Title: LAMP3 (Lysosome-associated membrane glycoprotein 3) in Homo sapiens

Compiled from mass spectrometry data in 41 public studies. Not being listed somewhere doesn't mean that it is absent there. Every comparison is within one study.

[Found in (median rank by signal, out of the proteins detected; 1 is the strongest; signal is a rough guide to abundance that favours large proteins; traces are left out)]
* monocyte-derived mature dendritic cells; no. 220 of 3900 (1 study)
* mature monocyte-derived dendritic cells (Homo sapiens with human herpesvirus 2); no. 230 of 3800 (1 study)
* monocyte-derived mature dendritic cells (Homo sapiens with Human alphaherpesvirus 2); no. 240 of 3900 (1 study)
* mature monocyte-derived dendritic cells (Homo sapiens with human herpesvirus 1); no. 250 of 3800 (1 study)
* monocyte-derived mature dendritic cells (Homo sapiens with Human alphaherpesvirus 1); no. 260 of 3900 (1 study)
* mature monocyte-derived dendritic cells; no. 270 of 3800 (1 study)
* urine; no. 480 of 1500 (4 studies, 360 to 1200)
* lung alveoli; no. 720 of 1700 (1 study)
* lung; no. 2400 of 9800 (2 studies, 870 to 3800)
* NCI-H660 cells; no. 3000 of 9500 (1 study)
* iPSC-derived macrophages; no. 2500 of 5300 (1 study)
* bronchoalveolar lavage fluid; no. 2100 of 3200 (2 studies, 1300 to 2800)
* Jurkat cells; no. 3600 of 7500 (3 studies, 3300 to 4800)
* liver endothelial cells; no. 4800 of 8400 (1 study)
* endothelial colony forming cells; no. 4700 of 8300 (1 study)
* colorectal tumor; no. 6100 of 10000 (1 study)

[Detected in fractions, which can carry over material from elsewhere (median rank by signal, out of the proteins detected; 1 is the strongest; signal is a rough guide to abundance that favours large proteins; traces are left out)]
* lung, extracellular vesicles; no. 160 of 1800 (1 study)

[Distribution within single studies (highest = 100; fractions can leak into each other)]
* upper aerodigestive tract cancer cell lines 100, pleura cancer cell lines 37, esophagus cancer cell lines 37, stomach cancer cell lines 28, down to lung cancer cell lines 21
* SUM149PT cells 100, HCC1143 cells 71, HCC38 cells 68, BT-20 cells 56, down to CAL-51 cells 42
* MOLT-13 cells 100, COG-LL-356h cells 74, CCRF-SB cells 58, P12-ICHIKAWA cells 45, down to COG-LL-394h cells 2

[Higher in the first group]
* wild-type IFN-beta 10x vs mock — human A549 lung epithelial cells carrying an ISG15-promoter Renilla reporter (AIR cells) — quantified only in WT IFNb 10x (n=3)
* IFN-beta deltaS13 1x vs mock — human A549 lung epithelial cells carrying an ISG15-promoter Renilla reporter (AIR cells) — quantified only in dS13 IFNb 1x (n=3)
* IFN-beta deltaS13 10x vs mock — human A549 lung epithelial cells carrying an ISG15-promoter Renilla reporter (AIR cells) — quantified only in dS13 IFNb 10x (n=3)
* nsp15 H235A EndoU mutant vs wild-type SARS-CoV-2 (72 h) — human stem cell-derived lung alveolar type II epithelial cells — 3.4× (n=3)
* nsp15 K290A EndoU mutant vs wild-type SARS-CoV-2 (72 h) — human stem cell-derived lung alveolar type II epithelial cells — 3.5× (n=3)
* term vs second trimester gestation — extracellular vesicles isolated from human amniotic fluid — 2.2× (n=6)
* EBV infection (2 days) vs uninfected — primary B cells isolated from human peripheral blood and cultured — 3.3× (n=3)
* EBV infection (4 days) vs uninfected — primary B cells isolated from human peripheral blood and cultured — 5.7× (n=3)
* EBV infection (7 days) vs uninfected — primary B cells isolated from human peripheral blood and cultured — 7.3× (n=3)
* EBV infection (14 days) vs uninfected — primary B cells isolated from human peripheral blood and cultured — 9.3× (n=3)
* EBV infection (28 days) vs uninfected — primary B cells isolated from human peripheral blood and cultured — 10× (n=3)
* ancestral SARS-CoV-2 (3 days) vs UV-inactivated ancestral virus — human Calu-3 lung adenocarcinoma cells — 2.6× (n=3)
* ancestral SARS-CoV-2 (3 days) vs not infected — human Calu-3 lung adenocarcinoma cells — 2.8× (n=3)
* alpha variant SARS-CoV-2 (3 days) vs not infected — human Calu-3 lung adenocarcinoma cells — 2.6× (n=3)
* ancestral SARS-CoV-2 (7 days) vs UV-inactivated ancestral virus — human Calu-3 lung adenocarcinoma cells — 1.9× (n=3); this study has 2 more such comparisons
* 1000 U interferon-beta vs vehicle at time point 7 — primary human CD4 T cells — quantified only in 1000U t7 (n=4)
* interferon gamma (600 ng/ml, 48 h) vs DMSO vehicle control — colorectal cancer patient-derived organoid cells expanded in culture — 9.3× (n=3)
* day 17 of differentiation vs day 0 — human induced pluripotent stem cells differentiated into keratinocytes in culture — quantified only in Day 17 (n=5)
* passage 0 vs day 17 of differentiation — human induced pluripotent stem cells differentiated into keratinocytes in culture — 1.6× (n=5)
* IFNγ plus LPS (48 h) vs untreated — macrophages differentiated from human induced pluripotent stem cells — quantified only in M1 IFNγ+LPS (n=3)
* LPS (6 h) vs unstimulated — human iPSC-derived macrophages (KOLF2 line) differentiated in culture — 2.9× (n=3)
* LPS (24 h) vs unstimulated — human iPSC-derived macrophages (KOLF2 line) differentiated in culture — 5.9× (n=3)
* MYLIP knockdown vs non-targeting control — lysosomes isolated by Lyso-IP from human K562 CRISPRi cells (total lysosomal extract) — 1.7× (n=3)
* M1 polarization (LPS + IFN-gamma) vs M2 polarization (IL-4 + IL-13) — in vitro polarized macrophages derived from blood monocytes of healthy donors — 32× (n=3)
* IFN-γ (24 h) vs no IFN-γ, both with negative control siRNA — human NCI-H1944 lung adenocarcinoma cells — 1.9× (n=3)
* IFN-γ (48 h) vs no IFN-γ, both with negative control siRNA — human NCI-H1944 lung adenocarcinoma cells — 2.1× (n=3)
* IFN-γ (24 h) vs no IFN-γ, both with PTP4A1 siRNA — human NCI-H1944 lung adenocarcinoma cells — 1.8× (n=3)
* IFN-γ (48 h) vs no IFN-γ, both with PTP4A1 siRNA — human NCI-H1944 lung adenocarcinoma cells — 2.4× (n=3)
* LPS + IFNγ (48 h) vs PBS control — PMA-differentiated human THP-1 macrophages — 36× (n=4)

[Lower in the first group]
* gefitinib-resistant HCC827/GR vs parental HCC827 — human HCC827 lung adenocarcinoma cells — 2.2× (n=3)
* idiopathic pulmonary fibrosis vs non-ILD control — soluble protein fraction of human lung tissue — 7.9× (n=5)
* metformin vs no metformin, both with IFN-gamma — human monocyte-derived macrophages — 1.8× (n=8)
* 2-bromopalmitate vs DMSO vehicle — PMA-differentiated human THP-1 macrophages stimulated with LPS and IFNγ for 3 h — 1.8× (n=3)

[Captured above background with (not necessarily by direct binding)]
* EV RNA-tagged pull-down vs control, 3 h co-incubation — RNA-binding protein pull-downs from human Jurkat T cells co-incubated with EVs from RBE cells — quantified only in EV RNA 3 h (n=3)
* EV RNA-tagged pull-down vs control, 5 h co-incubation — RNA-binding protein pull-downs from human Jurkat T cells co-incubated with EVs from RBE cells — quantified only in EV RNA 5 h (n=3)
* galectin-9 IP vs isotype IgG IP — anti-galectin-9 immunoprecipitates from human monocyte-derived dendritic cells vs anti-IgG isotype control immunoprecipitates from human monocyte-derived dendritic cells — quantified only in Gal9 IP (n=3)